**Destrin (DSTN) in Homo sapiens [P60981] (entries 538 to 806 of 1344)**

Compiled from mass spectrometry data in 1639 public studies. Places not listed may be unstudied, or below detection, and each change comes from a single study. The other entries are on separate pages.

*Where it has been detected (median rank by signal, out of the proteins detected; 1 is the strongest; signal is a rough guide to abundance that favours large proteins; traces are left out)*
- PeTa cells	no. 660 of 3700 (1 study)
- iPSC-derived skeletal muscle cells	no. 370 of 1200 (1 study)
- medial ganglionic eminence	no. 300 of 760 (1 study)
- gingiva	no. 420 of 1400 (1 study)
- OKF6/TERT1 cells	no. 710 of 4100 (1 study)
- skin dermal-epidermal junction	no. 340 of 920 (1 study)
- NLF cells	no. 660 of 3600 (1 study)
- VL-17A cells	no. 870 of 6100 (1 study)
- lateral ganglionic eminence	no. 310 of 770 (1 study)
- nasal secretions	no. 420 of 1400 (1 study)
- Huh1 cells	no. 860 of 5900 (2 studies, 630 to 1100)
- PC-3 and PC-3M cells	no. 570 of 2600 (1 study)
- premotor cortex	no. 680 of 3700 (1 study)
- ovarian carcinoma	no. 750 of 4400 (1 study)
- MM.1S cells	no. 850 of 5600 (8 studies, middle half 630 to 1100)
- 293T cells	no. 830 of 5400 (2 studies, 760 to 890)
- pheochromocytoma cells	no. 680 of 3600 (1 study)
- kidney tubulointerstitium	no. 930 of 6800 (1 study)
- olfactory bulb	no. 620 of 3000 (2 studies, 470 to 780)
- C3A cells	no. 670 of 3400 (1 study)
- 451Lu cells	no. 720 of 4000 (1 study)
- lung alveoli	no. 470 of 1700 (1 study)
- PNT1A cells	no. 840 of 5300 (1 study)
- HFF-1 cells (Homo sapiens with Human betaherpesvirus 5)	no. 820 of 5100 (1 study)
- lentoid bodies	no. 1100 of 8700 (1 study)
- MOLM-13 cells	no. 880 of 5800 (3 studies, 800 to 2700)
- C-28/I2 cells	no. 720 of 3800 (1 study)
- NCI-H838 cells	no. 650 of 3100 (1 study)
- iPSC-derived podocytes	no. 680 of 3400 (1 study)
- upper respiratory tract swabs (Homo sapiens with Severe acute respiratory syndrome coronavirus 2)	no. 400 of 1200 (1 study)
- mural thrombus	no. 490 of 1700 (1 study)
- Huh-7 Lunet cells	no. 610 of 2700 (1 study)
- HCT-15 cells	no. 900 of 5900 (2 studies, 770 to 1000)
- SUIT-2 cells	no. 560 of 2300 (2 studies, 550 to 570)
- SQ20B cells	no. 670 of 3200 (1 study)
- testis	no. 730 of 3900 (2 studies, 220 to 1300)
- HEK293T cells	no. 860 of 5400 (44 studies, middle half 660 to 1500)
- T-REx-293 cells	no. 990 of 7100 (2 studies, 970 to 1000)
- subcutaneous adipose tissue	no. 660 of 3100 (4 studies, 360 to 760)
- SK-N-SH cells	no. 680 of 3300 (1 study)
- colon organoids	no. 690 of 3300 (3 studies, 160 to 890)
- articular cartilage	no. 300 of 630 (3 studies, 250 to 570)
- placenta	no. 480 of 1600 (3 studies, 340 to 1400)
- jejunal enterocytes	no. 940 of 6200 (1 study)
- DLD-1 cells	no. 780 of 4200 (8 studies, middle half 580 to 1100)
- dorsal subventricular zone	no. 330 of 770 (1 study)
- bronchoalveolar lavage fluid	no. 510 of 1800 (5 studies, 260 to 770)
- pluripotent stem cell-derived neurons	no. 770 of 4100 (1 study)
- neuroblastoma cells	no. 580 of 2300 (2 studies, 240 to 910)
- astrocytes (Homo sapiens with Human immunodeficiency virus 1 with Severe acute respiratory syndrome coronavirus 2)	no. 900 of 5600 (1 study)
- MDA-MB-231-LM2 cells	no. 900 of 5600 (1 study)
- trigeminal ganglion	no. 580 of 2300 (1 study)
- entorhinal cortex	no. 840 of 4800 (1 study)
- alveoli	no. 450 of 1400 (1 study)
- KM12L4a cells	no. 910 of 5600 (1 study)
- midbrain organoids	no. 800 of 4400 (2 studies, 650 to 950)
- ChiPS4 cells	no. 760 of 3900 (1 study)
- Flp-In T-REx 293 cells	no. 1100 of 8300 (1 study)
- SeAx cells	no. 720 of 3500 (1 study)
- epithelium overlying fibroblastic foci	no. 610 of 2500 (1 study)
- placental villi	no. 690 of 3200 (1 study)
- epidermal keratinocytes	no. 660 of 2900 (3 studies, 100 to 1100)
- epiretinal membrane	no. 420 of 1200 (1 study)
- ALL-SIL cells	no. 700 of 3300 (1 study)
- proximal colon	no. 480 of 1600 (1 study)
- kidney	no. 680 of 3100 (8 studies, middle half 540 to 1000)
- esophagus	no. 650 of 2800 (6 studies, 250 to 1800)
- Huh7 xenograft tumor (Homo sapiens with Mus musculus)	no. 820 of 4400 (1 study)
- placental villi (Homo sapiens with Zika virus)	no. 700 of 3200 (1 study)
- iris	no. 650 of 2800 (1 study)
- outer foreskin	no. 300 of 600 (1 study)
- oocytes	no. 540 of 1900 (1 study)
- CA1 region of hippocampus	no. 910 of 5300 (1 study)
- THP-1 macrophages (Homo sapiens with Vaccinia virus)	no. 1100 of 7200 (1 study)
- HSB-2 cells	no. 720 of 3300 (1 study)
- CD4+ CAR-T cells	no. 890 of 5100 (1 study)
- myotubes	no. 640 of 2500 (3 studies, 600 to 860)
- CD34+ hematopoietic stem/progenitor cells	no. 1100 of 7000 (1 study)
- iPSC-derived neural cells	no. 1200 of 8300 (1 study)
- pancreatic islets	no. 870 of 4700 (3 studies, 640 to 1100)
- WM-266-4 cells	no. 640 of 2500 (1 study)
- iPSC-derived cortical neurons	no. 950 of 5500 (2 studies, 650 to 1200)
- CD8+ T cell clones	no. 680 of 2800 (1 study)
- saliva	no. 370 of 830 (4 studies, 210 to 510)
- GP2d cells	no. 1000 of 6200 (1 study)
- CD8+ CAR-T cells	no. 1000 of 6400 (1 study)
- memory T cells	no. 970 of 5500 (1 study)
- N/TERT-1 keratinocytes	no. 1100 of 6900 (1 study)
- intestine	no. 640 of 2400 (2 studies, 280 to 1000)
- amniotic fluid cells	no. 620 of 2200 (2 studies, 150 to 1100)
- H4 cells	no. 950 of 5100 (1 study)
- cerebellum	no. 810 of 3700 (5 studies, 480 to 1500)
- H1688 cells	no. 620 of 2200 (1 study)
- 22Rv1 cells	no. 950 of 5100 (9 studies, middle half 870 to 1200)
- monocyte-derived mature dendritic cells	no. 830 of 3900 (1 study)
- distal colon	no. 530 of 1600 (1 study)
- U2OS cells	no. 960 of 5200 (18 studies, middle half 670 to 1300)
- neural stem cell spheroids	no. 690 of 2600 (1 study)
- UT-7 cells	no. 1000 of 5900 (1 study)
- KM12 cells	no. 1000 of 5500 (2 studies, 710 to 1300)
- mature monocyte-derived dendritic cells	no. 830 of 3800 (1 study)
- nasal mucosa	no. 660 of 2400 (2 studies, 260 to 1100)
- HCCLM3 cells	no. 1000 of 5800 (1 study)
- sonicate fluid	no. 590 of 1900 (2 studies, 350 to 830)
- myospheres	no. 680 of 2500 (1 study)
- HCC38 cells	no. 420 of 960 (1 study)
- lung tumor	no. 940 of 4700 (5 studies, 300 to 1100)
- cortical plate	no. 700 of 2600 (1 study)
- NCI-H1568 cells	no. 1200 of 7200 (1 study)
- HEK293T cells (Homo sapiens with Human immunodeficiency virus 2)	no. 390 of 820 (1 study)
- ACH-3P cells	no. 700 of 2600 (1 study)
- mammary xenograft tumor (Homo sapiens with Mus musculus)	no. 1300 of 8100 (1 study)
- exocrine pancreas parenchyma	no. 690 of 2500 (1 study)
- maternal-fetal contact region	no. 480 of 1200 (1 study)
- breast lobules	no. 420 of 900 (1 study)
- pancreas	no. 830 of 3600 (6 studies, 290 to 2300)
- T cells	no. 850 of 3700 (7 studies, 480 to 1800)
- NT2-D1 cells	no. 970 of 4800 (1 study)
- intermediate monocytes	no. 900 of 4100 (1 study)
- embryonic stem cells	no. 1300 of 8100 (4 studies, 420 to 2200)
- P12-ICHIKAWA cells	no. 820 of 3300 (1 study)
- monocyte-derived macrophages	no. 930 of 4300 (9 studies, middle half 760 to 1200)
- retinal pigment epithelium	no. 1200 of 7100 (1 study)
- NCH82 cells	no. 720 of 2600 (1 study)
- LNCaP-abl cells	no. 620 of 1900 (1 study)
- WPMY-1 cells	no. 790 of 3100 (1 study)
- embryo	no. 490 of 1200 (1 study)
- MKN cells	no. 670 of 2200 (1 study)
- inner foreskin	no. 340 of 580 (1 study)
- induced hepatocytes	no. 1100 of 5900 (1 study)
- mature monocyte-derived dendritic cells (Homo sapiens with human herpesvirus 2)	no. 890 of 3800 (1 study)
- bone marrow plasma cells	no. 1000 of 4900 (2 studies, 820 to 1200)
- COR-L24 cells	no. 1300 of 8500 (1 study)
- Ramos cells	no. 970 of 4500 (5 studies, 420 to 2600)
- MEL202 R625G-DEG cells	no. 1300 of 7900 (1 study)
- 3D bone model	no. 850 of 3300 (1 study)
- 786-O cells	no. 640 of 1900 (2 studies, 510 to 770)
- HSMM-C3 cells	no. 940 of 4100 (1 study)
- medulloblastoma	no. 1300 of 7700 (2 studies, 870 to 1700)
- monocyte-derived mature dendritic cells (Homo sapiens with Human alphaherpesvirus 2)	no. 940 of 3900 (1 study)
- SW1463 cells	no. 1400 of 8600 (1 study)
- HLE-B3 cells	no. 1000 of 4600 (1 study)
- muscle-tendon tissue	no. 840 of 3000 (1 study)
- endometrial organoids	no. 500 of 1100 (1 study)
- JeKo-1 cells	no. 1100 of 5500 (1 study)
- endometrium	no. 960 of 4000 (1 study)
- blood	no. 890 of 3400 (1 study)
- Caki-1 cells	no. 720 of 2200 (3 studies, 310 to 770)
- HFE cells	no. 630 of 1700 (1 study)
- LP-1 cells	no. 1400 of 8100 (1 study)
- terminal ileum	no. 600 of 1500 (1 study)
- iPSC-derived macrophages	no. 1000 of 4500 (4 studies, 710 to 1100)
- cerebellar cortex	no. 520 of 1100 (2 studies, 320 to 720)
- soleus muscle	no. 1100 of 4700 (2 studies, 800 to 1300)
- PEER cells	no. 910 of 3400 (1 study)
- SK-N-BE(2) cells (Homo sapiens with Human alphaherpesvirus 3)	no. 1200 of 5600 (1 study)
- thrombus	no. 760 of 2300 (1 study)
- circulating osteoprogenitor cells	no. 850 of 2900 (1 study)
- UPMM2 cells	no. 870 of 3000 (1 study)
- glioblastoma tumor	no. 890 of 3100 (1 study)
- naive T cells	no. 1200 of 5400 (1 study)
- TT cells	no. 1400 of 8100 (1 study)
- lymph node perfusate	no. 620 of 1500 (1 study)
- iPSC-derived neural stem cells (Homo sapiens with Dengue virus)	no. 620 of 1500 (1 study)
- adrenal medulla	no. 800 of 2400 (1 study)
- hESC-derived organoids	no. 1400 of 7200 (1 study)
- prostate tumor orthograft (Homo sapiens with Mus musculus)	no. 880 of 3000 (1 study)
- pancreatic ductal adenocarcinoma xenograft (Homo sapiens with Mus musculus)	no. 860 of 2800 (1 study)
- IMR-32 cells	no. 920 of 3200 (1 study)
- iPSC-derived neural stem cells	no. 630 of 1500 (1 study)
- RKO cells	no. 1200 of 5200 (9 studies, middle half 1000 to 1400)
- iPSC-derived microglia	no. 1100 of 4800 (4 studies, 830 to 1300)
- stem cell-derived cerebral organoids	no. 1200 of 5600 (1 study)
- sweat	no. 500 of 920 (2 studies, 490 to 500)
- THP-1 macrophages	no. 1000 of 4000 (10 studies, middle half 730 to 1200)
- follicular fluid	no. 520 of 980 (1 study)
- NB1 cells	no. 1500 of 8300 (2 studies, 680 to 2400)
- OV231 cells	no. 1400 of 7200 (1 study)
- H1975 cells	no. 910 of 3000 (1 study)
- liver	no. 1200 of 4800 (18 studies, middle half 890 to 1400)
- skin mast cells	no. 900 of 2900 (1 study)
- Calu-3 cells	no. 1400 of 7400 (2 studies, 1100 to 1800)
- monocyte-derived mature dendritic cells (Homo sapiens with Human alphaherpesvirus 1)	no. 1000 of 3900 (1 study)
- blood serum	no. 610 of 1300 (1 study)
- SW1710 cells	no. 850 of 2500 (1 study)
- HL-60 cells	no. 1100 of 4600 (6 studies, 820 to 2200)
- adipose tissue mast cells	no. 920 of 3000 (1 study)
- kidney tubules	no. 1200 of 5000 (1 study)
- LUHMES cells	no. 1200 of 4700 (2 studies, 1000 to 1300)
- urothelial cells (Homo sapiens with BK polyomavirus)	no. 1500 of 7500 (1 study)
- MO3.13 cells	no. 730 of 1800 (4 studies, 560 to 1100)
- gastric tumor tissue immune cells	no. 690 of 1600 (1 study)
- SGBS preadipocytes	no. 880 of 2600 (1 study)
- liver spheroids	no. 1100 of 3700 (2 studies, 770 to 1300)
- urothelial cells	no. 1500 of 7500 (1 study)
- thyroid	no. 770 of 1900 (3 studies, 290 to 1200)
- bile duct	no. 1200 of 4600 (1 study)
- thymus	no. 970 of 3100 (1 study)
- diffuse intrinsic pontine glioma cells	no. 890 of 2600 (1 study)
- ileum	no. 1000 of 3500 (1 study)
- K562 cells	no. 1400 of 6000 (22 studies, middle half 1000 to 1800)
- iPSC-derived neural stem cells (Homo sapiens with Zika virus)	no. 680 of 1500 (1 study)
- intracellular in epithelial cells (Pseudomonas aeruginosa with Homo sapiens)	no. 1200 of 4200 (1 study)
- skeletal muscle fibers	no. 790 of 2000 (2 studies, 620 to 960)
- UMRC-2 cells	no. 870 of 2400 (1 study)
- saliva (microbial community with Homo sapiens)	no. 630 of 1200 (2 studies, 500 to 760)
- ovarian clear cell carcinoma cells	no. 1400 of 6100 (1 study)
- ReN-derived astrocytes	no. 860 of 2300 (1 study)
- AMO-1 cells	no. 1100 of 3900 (2 studies, 1000 to 1200)
- HFE145 cells	no. 880 of 2400 (1 study)
- MUTZ-3 cells	no. 1200 of 4200 (1 study)
- decidua	no. 790 of 1900 (1 study)
- intervertebral disc (Homo sapiens with Mycobacterium tuberculosis)	no. 680 of 1400 (1 study)
- THP-1 cells	no. 1400 of 5900 (13 studies, middle half 1100 to 1900)
- craniopharyngioma	no. 1100 of 3600 (1 study)
- peripheral blood leukocytes	no. 1200 of 4100 (1 study)
- HBLAK cells	no. 910 of 2400 (1 study)
- imBMEP-A cells	no. 1100 of 3500 (1 study)
- HSC-6 cells	no. 1100 of 3200 (1 study)
- semen	no. 520 of 780 (1 study)
- MDA-MB-436 cells	no. 750 of 1600 (1 study)
- activated CD4+ T cells	no. 1100 of 3400 (1 study)
- C-33 A cells	no. 690 of 1400 (1 study)
- VM-Cub-1 cells	no. 920 of 2400 (1 study)
- 1411H cells	no. 860 of 2100 (1 study)
- UPMD2 cells	no. 1100 of 3200 (1 study)
- AML cells	no. 1500 of 6000 (3 studies, 960 to 3500)
- PEO1 cells	no. 1500 of 6300 (1 study)
- KYSE-270 cells	no. 1700 of 8300 (1 study)
- medulloblastoma tumor	no. 1700 of 8300 (1 study)
- mature monocyte-derived dendritic cells (Homo sapiens with human herpesvirus 1)	no. 1200 of 3800 (1 study)
- intervertebral disc	no. 730 of 1400 (1 study)
- duodenum	no. 750 of 1500 (1 study)
- UPMM3 cells	no. 1100 of 3200 (1 study)
- MOLT-16 cells	no. 1100 of 3400 (1 study)
- monocyte-derived dendritic cells	no. 900 of 2100 (1 study)
- SK-N-BE(2) cells	no. 1600 of 6600 (2 studies, 1200 to 2000)
- HEK293T cells (Homo sapiens with Human immunodeficiency virus 1)	no. 590 of 890 (1 study)
- HD-MB03 cells	no. 1300 of 4300 (2 studies, 860 to 1800)
- type 1 skeletal muscle fibers	no. 870 of 1900 (1 study)
- HEL cells	no. 1500 of 5500 (1 study)
- patient-derived tumoroids	no. 1600 of 6600 (1 study)
- NUGC cells	no. 950 of 2200 (1 study)
- RD cells (Homo sapiens with Enterovirus A71)	no. 1000 of 2600 (1 study)
- uterine fluid	no. 990 of 2400 (1 study)
- BPH1 cells	no. 800 of 1600 (1 study)
- ME-1 cells	no. 1500 of 5800 (1 study)
- tonsil	no. 1200 of 3600 (2 studies, 1100 to 1300)
- ventricular zone	no. 1000 of 2600 (1 study)
- metastatic pancreatic ductal adenocarcinoma tumor	no. 1700 of 7000 (1 study)
- tubulointerstitium	no. 730 of 1300 (1 study)
- gingival crevicular fluid	no. 610 of 880 (1 study)
- H460 cells	no. 1400 of 4800 (2 studies, 1400 to 1500)
- pleura	no. 1500 of 5500 (1 study)
- prefrontal cortex	no. 840 of 1600 (3 studies, 280 to 890)
- mammary gland	no. 640 of 950 (1 study)
- induced regulatory T cells	no. 1200 of 3500 (1 study)
- pelvis	no. 1600 of 5400 (1 study)
- motor cortex	no. 1200 of 3000 (1 study)
- vertebra	no. 1600 of 5700 (1 study)
- HEL92.1.7 cells	no. 1700 of 5800 (1 study)
- naive pluripotent stem cells	no. 1400 of 4300 (1 study)
- umbilical cord blood	no. 1000 of 2200 (1 study)
- brainstem organoids	no. 1200 of 3000 (1 study)
- CD4+ T cells	no. 1600 of 5200 (4 studies, 920 to 4000)
- urine	no. 1100 of 2200 (5 studies, 400 to 1700)
- pancreatic neuroendocrine neoplasm	no. 1900 of 7000 (1 study)
- stem cell-derived islets	no. 1500 of 4700 (1 study)
- RH36 cells	no. 1500 of 4300 (1 study)